# Cerebrospinal fluid proteome of cynomolgus macaques (1 to 160 of 640)

Cerebrospinal fluid was collected from cynomolgus monkeys (Macaca fascicularis) in a study testing drugs that block beta-secretases, the proteases BACE1 and BACE2 that cut amyloid precursor protein and other membrane proteins and release their ectodomains into the fluid. Here the samples are pooled across animals, time points and treatments. Proteins were digested with Lys-C and trypsin and measured by label-free data-independent acquisition.

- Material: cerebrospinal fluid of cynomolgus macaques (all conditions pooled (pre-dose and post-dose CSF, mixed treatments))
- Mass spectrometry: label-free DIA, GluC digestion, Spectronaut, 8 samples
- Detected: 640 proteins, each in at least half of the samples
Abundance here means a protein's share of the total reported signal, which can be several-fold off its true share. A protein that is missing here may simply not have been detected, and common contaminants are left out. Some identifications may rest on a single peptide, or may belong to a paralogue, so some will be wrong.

{"symbol": "ALB", "protein_id": "A2V9Z4", "name": "Albumin", "amount (%)": 13, "seen_in": "8/8"}
{"symbol": "PTGDS", "protein_id": "NP_001271998", "name": "prostaglandin-H2 D-isomerase precursor", "amount (%)": 11, "seen_in": "8/8"}
{"symbol": "TTR", "protein_id": "Q8HXW1", "name": "Transthyretin", "amount (%)": 9.5, "seen_in": "8/8"}
{"symbol": "APOE", "protein_id": "XP_005589611", "name": "LOW QUALITY PROTEIN: apolipoprotein E", "amount (%)": 5, "seen_in": "8/8"}
{"symbol": "CST3", "protein_id": "XP_005568224", "name": "cystatin-C", "amount (%)": 3.9, "seen_in": "8/8"}
{"symbol": "B2M", "protein_id": "NP_001271618", "name": "beta-2-microglobulin precursor", "amount (%)": 3.5, "seen_in": "8/8"}
{"symbol": "LOC101866521", "protein_id": "XP_005545850", "name": "serotransferrin", "amount (%)": 2.9, "seen_in": "8/8"}
{"symbol": "CLU", "protein_id": "XP_005562973", "name": "clusterin isoform X1", "amount (%)": 2.3, "seen_in": "8/8"}
{"symbol": "CHGB", "protein_id": "XP_005568450", "name": "secretogranin-1 isoform X2", "amount (%)": 2, "seen_in": "8/8"}
{"symbol": "CHGA", "protein_id": "NP_001306318", "name": "chromogranin-A precursor", "amount (%)": 1.6, "seen_in": "8/8"}
{"symbol": "APLP1", "protein_id": "NP_001271002", "name": "amyloid-like protein 1 precursor", "amount (%)": 1.5, "seen_in": "8/8"}
{"symbol": "GPR37L1", "protein_id": "NP_001271534", "name": "prosaposin receptor GPR37L1 precursor", "amount (%)": 1.3, "seen_in": "8/8"}
{"symbol": "RNASE1", "protein_id": "NP_001271792", "name": "ribonuclease pancreatic precursor", "amount (%)": 1.3, "seen_in": "8/8"}
{"symbol": "APOD", "protein_id": "XP_005545387", "name": "apolipoprotein D isoform X1", "amount (%)": 1, "seen_in": "8/8"}
{"symbol": "GC", "protein_id": "XP_005555161", "name": "vitamin D-binding protein", "amount (%)": 1, "seen_in": "8/8"}
{"symbol": "DKK3", "protein_id": "NP_001272156", "name": "dickkopf-related protein 3 precursor", "amount (%)": 0.97, "seen_in": "8/8"}
{"symbol": "GSN", "protein_id": "XP_005580961", "name": "gelsolin isoform X1", "amount (%)": 0.92, "seen_in": "8/8"}
{"symbol": "AHSG", "protein_id": "XP_005546673", "name": "alpha-2-HS-glycoprotein", "amount (%)": 0.87, "seen_in": "8/8"}
{"symbol": "SERPINA1", "protein_id": "XP_005562163", "name": "alpha-1-antitrypsin isoform X1", "amount (%)": 0.81, "seen_in": "8/8"}
{"symbol": "C3", "protein_id": "XP_005587776", "name": "complement C3", "amount (%)": 0.81, "seen_in": "8/8"}
{"symbol": "SPARCL1", "protein_id": "XP_005555431", "name": "SPARC-like protein 1", "amount (%)": 0.75, "seen_in": "8/8"}
{"symbol": "CFH", "protein_id": "XP_005540355", "name": "complement factor H isoform X2", "amount (%)": 0.75, "seen_in": "8/8"}
{"symbol": "APOA1", "protein_id": "P68292", "name": "Apolipoprotein A-I", "amount (%)": 0.73, "seen_in": "8/8"}
{"symbol": "CLEC3B", "protein_id": "XP_005546929", "name": "tetranectin isoform X1", "amount (%)": 0.7, "seen_in": "8/8"}
{"symbol": "ENPP2", "protein_id": "XP_005564042", "name": "ectonucleotide pyrophosphatase/phosphodiesterase family", "amount (%)": 0.7, "seen_in": "8/8"}
{"symbol": "LOC102130734", "protein_id": "XP_005570120", "name": "alpha-2-macroglobulin isoform X2", "amount (%)": 0.69, "seen_in": "8/8"}
{"symbol": "B4GAT1", "protein_id": "NP_001270707", "name": "beta-1,4-glucuronyltransferase 1", "amount (%)": 0.67, "seen_in": "8/8"}
{"symbol": "SOD1", "protein_id": "Q8HXQ1", "name": "Superoxide dismutase [Cu-Zn]", "amount (%)": 0.62, "seen_in": "8/8"}
{"symbol": "IGFBP7", "protein_id": "XP_005555266", "name": "insulin-like growth factor-binding protein 7", "amount (%)": 0.49, "seen_in": "8/8"}
{"symbol": "IGF2", "protein_id": "XP_005595803", "name": "insulin-like growth factor II isoform X2", "amount (%)": 0.46, "seen_in": "8/8"}
{"symbol": "HPX", "protein_id": "XP_005578857", "name": "hemopexin isoform X2", "amount (%)": 0.45, "seen_in": "8/8"}
{"symbol": "LOC102124047", "protein_id": "XP_015300024", "name": "putative V-set and immunoglobulin domain-containing-like", "amount (%)": 0.45, "seen_in": "8/8"}
{"symbol": "LOC102126084", "protein_id": "XP_005567887", "name": "Ig heavy chain Mem5-like", "amount (%)": 0.44, "seen_in": "8/8"}
{"symbol": "EFEMP1", "protein_id": "Q7YQD7", "name": "EGF-containing fibulin-like extracellular matrix protein 1", "amount (%)": 0.43, "seen_in": "8/8"}
{"symbol": "SERPINA3", "protein_id": "XP_005562184", "name": "alpha-1-antichymotrypsin isoform X1", "amount (%)": 0.4, "seen_in": "8/8"}
{"symbol": "VGF", "protein_id": "XP_015302148", "name": "neurosecretory protein VGF", "amount (%)": 0.4, "seen_in": "8/8"}
{"symbol": "HP", "protein_id": "XP_005592466", "name": "haptoglobin", "amount (%)": 0.4, "seen_in": "8/8"}
{"symbol": "SPP1", "protein_id": "XP_005555440", "name": "osteopontin", "amount (%)": 0.38, "seen_in": "8/8"}
{"symbol": "CFB", "protein_id": "XP_005553497", "name": "complement factor B", "amount (%)": 0.37, "seen_in": "8/8"}
{"symbol": "SERPINC1", "protein_id": "XP_005540094", "name": "antithrombin-III", "amount (%)": 0.37, "seen_in": "8/8"}
{"symbol": "CP", "protein_id": "XP_005546119", "name": "ceruloplasmin isoform X1", "amount (%)": 0.35, "seen_in": "8/8"}
{"symbol": "AGT", "protein_id": "NP_001270563", "name": "angiotensinogen precursor", "amount (%)": 0.34, "seen_in": "8/8"}
{"symbol": "SPARC", "protein_id": "XP_005558368", "name": "", "amount (%)": 0.32, "seen_in": "8/8"}
{"symbol": "CLSTN1", "protein_id": "XP_015298418", "name": "calsyntenin-1 isoform X2", "amount (%)": 0.32, "seen_in": "8/8"}
{"symbol": "OGN", "protein_id": "XP_005582312", "name": "mimecan", "amount (%)": 0.32, "seen_in": "8/8"}
{"symbol": "PLG", "protein_id": "XP_005551555", "name": "plasminogen", "amount (%)": 0.3, "seen_in": "8/8"}
{"symbol": "ECM1", "protein_id": "XP_005542047", "name": "extracellular matrix protein 1", "amount (%)": 0.29, "seen_in": "8/8"}
{"symbol": "PROS1", "protein_id": "XP_005548442", "name": "vitamin K-dependent protein S isoform X1", "amount (%)": 0.29, "seen_in": "8/8"}
{"symbol": "APP", "protein_id": "P53601", "name": "Amyloid-beta precursor protein", "amount (%)": 0.28, "seen_in": "8/8"}
{"symbol": "FAM3C", "protein_id": "XP_005550680", "name": "protein FAM3C", "amount (%)": 0.28, "seen_in": "8/8"}
{"symbol": "NPTXR", "protein_id": "XP_015312459", "name": "neuronal pentraxin receptor", "amount (%)": 0.28, "seen_in": "8/8"}
{"symbol": "IGFBP2", "protein_id": "XP_005574292", "name": "insulin-like growth factor-binding protein 2 isoform X2", "amount (%)": 0.26, "seen_in": "8/8"}
{"symbol": "FN1", "protein_id": "XP_005574262", "name": "fibronectin isoform X2", "amount (%)": 0.26, "seen_in": "8/8"}
{"symbol": "RARRES2", "protein_id": "XP_005595735", "name": "retinoic acid receptor responder protein 2", "amount (%)": 0.25, "seen_in": "8/8"}
{"symbol": "SCG3", "protein_id": "NP_001271804", "name": "secretogranin-3 precursor", "amount (%)": 0.25, "seen_in": "8/8"}
{"symbol": "KIAA1549L", "protein_id": "XP_005578299", "name": "UPF0606 protein KIAA1549L homolog isoform X3", "amount (%)": 0.24, "seen_in": "8/8"}
{"symbol": "NPC2", "protein_id": "P61918", "name": "NPC intracellular cholesterol transporter 2", "amount (%)": 0.24, "seen_in": "8/8"}
{"symbol": "ORM1", "protein_id": "XP_005581032", "name": "alpha-1-acid glycoprotein 1 isoform X1", "amount (%)": 0.23, "seen_in": "8/8"}
{"symbol": "FBLN1", "protein_id": "XP_005567067", "name": "fibulin-1", "amount (%)": 0.23, "seen_in": "8/8"}
{"symbol": "NRCAM", "protein_id": "XP_005550568", "name": "neuronal cell adhesion molecule isoform X2", "amount (%)": 0.22, "seen_in": "8/8"}
{"symbol": "NBL1", "protein_id": "XP_005544634", "name": "neuroblastoma suppressor of tumorigenicity 1", "amount (%)": 0.22, "seen_in": "8/8"}
{"symbol": "CFD", "protein_id": "XP_005587397", "name": "complement factor D", "amount (%)": 0.22, "seen_in": "8/8"}
{"symbol": "FETUB", "protein_id": "XP_005546674", "name": "fetuin-B", "amount (%)": 0.22, "seen_in": "8/8"}
{"symbol": "CDH2", "protein_id": "XP_005587037", "name": "cadherin-2 isoform X2", "amount (%)": 0.21, "seen_in": "8/8"}
{"symbol": "PCOLCE", "protein_id": "XP_005549292", "name": "procollagen C-endopeptidase enhancer 1", "amount (%)": 0.21, "seen_in": "8/8"}
{"symbol": "HRG", "protein_id": "XP_005546676", "name": "histidine-rich glycoprotein", "amount (%)": 0.21, "seen_in": "8/8"}
{"symbol": "CNDP1", "protein_id": "XP_005586496", "name": "beta-Ala-His dipeptidase isoform X1", "amount (%)": 0.21, "seen_in": "8/8"}
{"symbol": "PENK", "protein_id": "XP_005563416", "name": "proenkephalin-A isoform X1", "amount (%)": 0.21, "seen_in": "8/8"}
{"symbol": "COL1A1", "protein_id": "XP_005583715", "name": "collagen alpha-1(I) chain isoform X2", "amount (%)": 0.21, "seen_in": "8/8"}
{"symbol": "LOC102132156", "protein_id": "XP_005553492", "name": "complement C4-B", "amount (%)": 0.2, "seen_in": "8/8"}
{"symbol": "GM2A", "protein_id": "Q8HXX6", "name": "Ganglioside GM2 activator", "amount (%)": 0.2, "seen_in": "8/8"}
{"symbol": "LSAMP", "protein_id": "XP_005548143", "name": "limbic system-associated membrane protein isoform X2", "amount (%)": 0.19, "seen_in": "8/8"}
{"symbol": "RNASE4", "protein_id": "XP_005560766", "name": "ribonuclease 4", "amount (%)": 0.19, "seen_in": "8/8"}
{"symbol": "LUM", "protein_id": "NP_001271526", "name": "lumican precursor", "amount (%)": 0.18, "seen_in": "8/8"}
{"symbol": "SCG2", "protein_id": "Q4R5E9", "name": "Secretogranin-2", "amount (%)": 0.18, "seen_in": "8/8"}
{"symbol": "C7", "protein_id": "XP_005556849", "name": "complement component C7", "amount (%)": 0.18, "seen_in": "8/8"}
{"symbol": "CD59", "protein_id": "NP_001270456", "name": "CD59 glycoprotein precursor", "amount (%)": 0.17, "seen_in": "8/8"}
{"symbol": "NCAM1", "protein_id": "XP_015291200", "name": "neural cell adhesion molecule 1 isoform X8", "amount (%)": 0.17, "seen_in": "8/8"}
{"symbol": "AFM", "protein_id": "XP_005555149", "name": "LOW QUALITY PROTEIN: afamin", "amount (%)": 0.17, "seen_in": "8/8"}
{"symbol": "PYGL", "protein_id": "XP_005561292", "name": "glycogen phosphorylase, liver form", "amount (%)": 0.17, "seen_in": "8/8"}
{"symbol": "BCR", "protein_id": "XP_005567860", "name": "breakpoint cluster region protein", "amount (%)": 0.17, "seen_in": "8/8"}
{"symbol": "PLTP", "protein_id": "XP_005569252", "name": "phospholipid transfer protein isoform X1", "amount (%)": 0.16, "seen_in": "8/8"}
{"symbol": "PI16", "protein_id": "XP_005553197", "name": "peptidase inhibitor 16 isoform X1", "amount (%)": 0.16, "seen_in": "8/8"}
{"symbol": "VTN", "protein_id": "XP_015293529", "name": "vitronectin", "amount (%)": 0.15, "seen_in": "8/8"}
{"symbol": "CNTN1", "protein_id": "XP_005570644", "name": "contactin-1 isoform X1", "amount (%)": 0.15, "seen_in": "8/8"}
{"symbol": "A1BG", "protein_id": "XP_015296555", "name": "alpha-1B-glycoprotein", "amount (%)": 0.15, "seen_in": "8/8"}
{"symbol": "FSTL1", "protein_id": "XP_005548104", "name": "follistatin-related protein 1", "amount (%)": 0.15, "seen_in": "8/8"}
{"symbol": "LCAT", "protein_id": "XP_005592370", "name": "phosphatidylcholine-sterol acyltransferase isoform X1", "amount (%)": 0.15, "seen_in": "8/8"}
{"symbol": "NUCB1", "protein_id": "XP_015296522", "name": "nucleobindin-1", "amount (%)": 0.15, "seen_in": "8/8"}
{"symbol": "SOD3", "protein_id": "XP_005554651", "name": "extracellular superoxide dismutase", "amount (%)": 0.15, "seen_in": "8/8"}
{"symbol": "THY1", "protein_id": "XP_005579976", "name": "thy-1 membrane glycoprotein", "amount (%)": 0.15, "seen_in": "8/8"}
{"symbol": "ANKMY1", "protein_id": "XP_005574872", "name": "ankyrin repeat and MYND domain-containing protein 1", "amount (%)": 0.14, "seen_in": "8/8"}
{"symbol": "C13H2orf40", "protein_id": "XP_005575255", "name": "augurin isoform X1", "amount (%)": 0.14, "seen_in": "8/8"}
{"symbol": "COL1A2", "protein_id": "XP_005550260", "name": "collagen alpha-2(I) chain isoform X1", "amount (%)": 0.14, "seen_in": "8/8"}
{"symbol": "PRNP", "protein_id": "P67992", "name": "Major prion protein", "amount (%)": 0.14, "seen_in": "8/8"}
{"symbol": "SCG5", "protein_id": "NP_001271828", "name": "neuroendocrine protein 7B2 precursor", "amount (%)": 0.14, "seen_in": "8/8"}
{"symbol": "PSAP", "protein_id": "XP_005565641", "name": "prosaposin isoform X6", "amount (%)": 0.13, "seen_in": "8/8"}
{"symbol": "CHI3L1", "protein_id": "XP_005540540", "name": "chitinase-3-like protein 1", "amount (%)": 0.13, "seen_in": "8/8"}
{"symbol": "NPTX1", "protein_id": "XP_005585266", "name": "neuronal pentraxin-1", "amount (%)": 0.13, "seen_in": "8/8"}
{"symbol": "FGA", "protein_id": "XP_015306430", "name": "fibrinogen alpha chain", "amount (%)": 0.12, "seen_in": "8/8"}
{"symbol": "SERPINF1", "protein_id": "NP_001270293", "name": "pigment epithelium-derived factor precursor", "amount (%)": 0.12, "seen_in": "8/8"}
{"symbol": "MEGF8", "protein_id": "XP_015297540", "name": "multiple epidermal growth factor-like domains protein 8", "amount (%)": 0.12, "seen_in": "8/8"}
{"symbol": "APOH", "protein_id": "XP_005584793", "name": "beta-2-glycoprotein 1", "amount (%)": 0.12, "seen_in": "8/8"}
{"symbol": "KLK6", "protein_id": "XP_005590115", "name": "kallikrein-6", "amount (%)": 0.11, "seen_in": "8/8"}
{"symbol": "ACTB", "protein_id": "Q4R561", "name": "Actin, cytoplasmic 1", "amount (%)": 0.11, "seen_in": "8/8"}
{"symbol": "SERPIND1", "protein_id": "XP_005567943", "name": "heparin cofactor 2", "amount (%)": 0.1, "seen_in": "8/8"}
{"symbol": "CGREF1", "protein_id": "XP_015289381", "name": "cell growth regulator with EF hand domain protein 1", "amount (%)": 0.1, "seen_in": "8/8"}
{"symbol": "PCDH10", "protein_id": "XP_005555978", "name": "protocadherin-10 isoform X1", "amount (%)": 0.099, "seen_in": "8/8"}
{"symbol": "BCAN", "protein_id": "XP_005541479", "name": "brevican core protein isoform X2", "amount (%)": 0.096, "seen_in": "8/8"}
{"symbol": "GOLM1", "protein_id": "XP_015292827", "name": "Golgi membrane protein 1", "amount (%)": 0.096, "seen_in": "8/8"}
{"symbol": "CD44", "protein_id": "XP_005578248", "name": "CD44 antigen isoform X1", "amount (%)": 0.095, "seen_in": "8/8"}
{"symbol": "CALR", "protein_id": "Q4R6K8", "name": "Calreticulin", "amount (%)": 0.094, "seen_in": "8/8"}
{"symbol": "MB", "protein_id": "P02150", "name": "Myoglobin", "amount (%)": 0.094, "seen_in": "8/8"}
{"symbol": "CTSB", "protein_id": "Q4R5M2", "name": "Cathepsin B", "amount (%)": 0.091, "seen_in": "8/8"}
{"symbol": "COCH", "protein_id": "XP_005561079", "name": "cochlin", "amount (%)": 0.091, "seen_in": "8/8"}
{"symbol": "EPHA4", "protein_id": "XP_005574477", "name": "ephrin type-A receptor 4 isoform X1", "amount (%)": 0.091, "seen_in": "8/8"}
{"symbol": "C9", "protein_id": "XP_005556835", "name": "complement component C9", "amount (%)": 0.091, "seen_in": "8/8"}
{"symbol": "FGB", "protein_id": "XP_005556177", "name": "fibrinogen beta chain", "amount (%)": 0.091, "seen_in": "8/8"}
{"symbol": "C7H14orf37", "protein_id": "XP_005561410", "name": "uncharacterized protein C14orf37 homolog isoform X2", "amount (%)": 0.089, "seen_in": "8/8"}
{"symbol": "OPCML", "protein_id": "XP_005580248", "name": "opioid-binding protein/cell adhesion molecule isoform X1", "amount (%)": 0.088, "seen_in": "8/8"}
{"symbol": "C1S", "protein_id": "XP_005570058", "name": "complement C1s subcomponent", "amount (%)": 0.086, "seen_in": "8/8"}
{"symbol": "ANG", "protein_id": "XP_005560765", "name": "angiogenin", "amount (%)": 0.082, "seen_in": "8/8"}
{"symbol": "FBLN5", "protein_id": "XP_005562095", "name": "fibulin-5 isoform X1", "amount (%)": 0.08, "seen_in": "8/8"}
{"symbol": "IGFBP5", "protein_id": "NP_001270961", "name": "insulin-like growth factor-binding protein 5 precursor", "amount (%)": 0.079, "seen_in": "8/8"}
{"symbol": "UNC5B", "protein_id": "XP_005565653", "name": "netrin receptor UNC5B isoform X2", "amount (%)": 0.079, "seen_in": "8/8"}
{"symbol": "IDS", "protein_id": "XP_005594832", "name": "iduronate 2-sulfatase isoform X1", "amount (%)": 0.079, "seen_in": "8/8"}
{"symbol": "BSG", "protein_id": "XP_005587353", "name": "basigin isoform X2", "amount (%)": 0.079, "seen_in": "8/8"}
{"symbol": "UBA52", "protein_id": "P0C273", "name": "Ubiquitin-ribosomal protein eL40 fusion protein", "amount (%)": 0.078, "seen_in": "8/8"}
{"symbol": "IGFBP6", "protein_id": "XP_005571019", "name": "insulin-like growth factor-binding protein 6, partial", "amount (%)": 0.074, "seen_in": "8/8"}
{"symbol": "C2", "protein_id": "XP_005553508", "name": "complement C2 isoform X1", "amount (%)": 0.073, "seen_in": "8/8"}
{"symbol": "CHL1", "protein_id": "XP_005547689", "name": "neural cell adhesion molecule L1-like protein isoform X1", "amount (%)": 0.073, "seen_in": "8/8"}
{"symbol": "CADM3", "protein_id": "NP_001270618", "name": "cell adhesion molecule 3 precursor", "amount (%)": 0.071, "seen_in": "8/8"}
{"symbol": "SEMA7A", "protein_id": "XP_005560123", "name": "semaphorin-7A", "amount (%)": 0.071, "seen_in": "8/8"}
{"symbol": "F12", "protein_id": "XP_015307796", "name": "coagulation factor XII", "amount (%)": 0.07, "seen_in": "8/8"}
{"symbol": "DCN", "protein_id": "XP_005571903", "name": "decorin", "amount (%)": 0.069, "seen_in": "8/8"}
{"symbol": "MMP2", "protein_id": "XP_005592000", "name": "72 kDa type IV collagenase", "amount (%)": 0.069, "seen_in": "8/8"}
{"symbol": "DAG1", "protein_id": "XP_005547188", "name": "dystroglycan isoform X2", "amount (%)": 0.067, "seen_in": "8/8"}
{"symbol": "LOC102129967", "protein_id": "XP_005595915", "name": "alpha-1B-glycoprotein-like, partial", "amount (%)": 0.067, "seen_in": "8/8"}
{"symbol": "COL3A1", "protein_id": "XP_005573752", "name": "collagen alpha-1(III) chain", "amount (%)": 0.065, "seen_in": "8/8"}
{"symbol": "PEBP1", "protein_id": "P48737", "name": "Phosphatidylethanolamine-binding protein 1", "amount (%)": 0.065, "seen_in": "8/8"}
{"symbol": "OMD", "protein_id": "XP_005582311", "name": "osteomodulin", "amount (%)": 0.065, "seen_in": "8/8"}
{"symbol": "CSF1R", "protein_id": "XP_005558297", "name": "macrophage colony-stimulating factor 1 receptor isoform", "amount (%)": 0.064, "seen_in": "8/8"}
{"symbol": "NPPC", "protein_id": "XP_005574670", "name": "C-type natriuretic peptide", "amount (%)": 0.062, "seen_in": "8/8"}
{"symbol": "SAA1", "protein_id": "XP_005578511", "name": "serum amyloid A-1 protein", "amount (%)": 0.062, "seen_in": "7/8"}
{"symbol": "FGG", "protein_id": "XP_005556181", "name": "fibrinogen gamma chain isoform X2", "amount (%)": 0.06, "seen_in": "8/8"}
{"symbol": "PRPSAP1", "protein_id": "XP_005585110", "name": "phosphoribosyl pyrophosphate synthase-associated protein", "amount (%)": 0.06, "seen_in": "8/8"}
{"symbol": "NID1", "protein_id": "XP_005539781", "name": "nidogen-1", "amount (%)": 0.06, "seen_in": "8/8"}
{"symbol": "C1R", "protein_id": "XP_015285800", "name": "complement C1r subcomponent", "amount (%)": 0.059, "seen_in": "8/8"}
{"symbol": "CNTN2", "protein_id": "XP_005540627", "name": "contactin-2", "amount (%)": 0.059, "seen_in": "8/8"}
{"symbol": "ALDOA", "protein_id": "XP_015297724", "name": "fructose-bisphosphate aldolase A", "amount (%)": 0.059, "seen_in": "8/8"}
{"symbol": "SST", "protein_id": "XP_005545499", "name": "somatostatin", "amount (%)": 0.058, "seen_in": "8/8"}
{"symbol": "PCSK1N", "protein_id": "XP_015298808", "name": "", "amount (%)": 0.057, "seen_in": "8/8"}
{"symbol": "OMG", "protein_id": "NP_001270847", "name": "oligodendrocyte-myelin glycoprotein precursor", "amount (%)": 0.056, "seen_in": "8/8"}
{"symbol": "FMOD", "protein_id": "XP_005540546", "name": "fibromodulin", "amount (%)": 0.055, "seen_in": "8/8"}
{"symbol": "RBP4", "protein_id": "XP_005566031", "name": "retinol-binding protein 4", "amount (%)": 0.054, "seen_in": "8/8"}
{"symbol": "MCFD2", "protein_id": "XP_005576006", "name": "multiple coagulation factor deficiency protein 2 isoform", "amount (%)": 0.052, "seen_in": "8/8"}
{"symbol": "CADM1", "protein_id": "XP_005579770", "name": "cell adhesion molecule 1 isoform X3", "amount (%)": 0.052, "seen_in": "8/8"}
{"symbol": "TPI1", "protein_id": "Q60HC9", "name": "Triosephosphate isomerase", "amount (%)": 0.051, "seen_in": "8/8"}
{"symbol": "F2", "protein_id": "XP_005578079", "name": "prothrombin", "amount (%)": 0.051, "seen_in": "8/8"}
{"symbol": "WFIKKN2", "protein_id": "XP_005583787", "name": "WAP, Kazal, immunoglobulin, Kunitz and NTR", "amount (%)": 0.051, "seen_in": "8/8"}

The most abundant proteins are the classic CSF markers: albumin, prostaglandin-H2 D-isomerase (beta-trace, made by the leptomeninges), transthyretin (made by the choroid plexus) and cystatin C. Proteins from brain cells also rank high, including the secretory granule proteins chromogranin A, secretogranin-1 and VGF, as well as APLP1 and APP, which are shed from neurons. Plasma proteins such as transferrin, vitamin D-binding protein, alpha-1-antitrypsin and complement C3 are present as well, which is expected because CSF carries proteins filtered from blood.